== RHTO_06900 Metallo-beta-lactamase domain containing protein in Rhodotorula toruloides ==

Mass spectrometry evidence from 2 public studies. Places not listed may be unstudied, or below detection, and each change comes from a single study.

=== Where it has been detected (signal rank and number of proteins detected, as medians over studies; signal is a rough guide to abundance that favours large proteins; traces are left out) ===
cultured cells; rank 1200 of 3100 (1 study)

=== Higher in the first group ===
Rhodotorula toruloides CBS 14 cells grown in batch bioreactor cultures under nitrogen limitation; xylose vs glucose as sole carbon source: 1.9× (n=3)
Rhodotorula toruloides cells grown on xylose in batch bioreactors; 120 h stationary phase vs 48 h exponential phase: 1.9× (n=3)
Rhodotorula toruloides cells grown on xylose in batch bioreactors; 168 h late stationary phase vs 48 h exponential phase: 1.9× (n=3)